**Schizosaccharomyces pombe ATP-dependent (S)-NAD(P)H-hydrate dehydratase (SPCC61.03)**

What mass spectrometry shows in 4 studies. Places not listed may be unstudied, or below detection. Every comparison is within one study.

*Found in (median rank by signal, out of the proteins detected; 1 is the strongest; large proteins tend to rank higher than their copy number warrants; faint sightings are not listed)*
  cultured cells: no. 1400 of 3000 (2 studies, 1000 to 1800)

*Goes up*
  phosphate-free medium for 4 h vs before starvation, in Schizosaccharomyces pombe whole-cell lysates: 2.2×
  phosphate-free medium for 8 h vs before starvation, in Schizosaccharomyces pombe whole-cell lysates: 4.9×
  phosphate-free medium for 12 h vs before starvation, in Schizosaccharomyces pombe whole-cell lysates: 6.1×
  phosphate-free medium for 24 h vs before starvation, in Schizosaccharomyces pombe whole-cell lysates: 8.2×
  phosphate starvation for 12 h vs phosphate-replete medium, in culture medium of Schizosaccharomyces pombe cells grown in defined synthetic medium for 12 h: 6.1× (n=3)